**Felis catus OXCT1 – Succinyl-CoA:3-ketoacid-coenzyme A transferase [A0ABI7Z1F6]**

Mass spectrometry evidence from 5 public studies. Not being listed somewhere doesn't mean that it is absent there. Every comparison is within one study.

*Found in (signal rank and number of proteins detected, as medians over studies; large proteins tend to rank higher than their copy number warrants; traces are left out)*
* renal medulla: no. 66 of 2400 (1 study)
* renal cortex: no. 140 of 2600 (1 study)
* heart: no. 120 of 530 (1 study)
* oocytes: no. 650 of 3200 (1 study)
* skeletal muscle: no. 550 of 2100 (1 study)
* brain: no. 520 of 1300 (1 study)
* connective tissue: no. 840 of 1800 (1 study)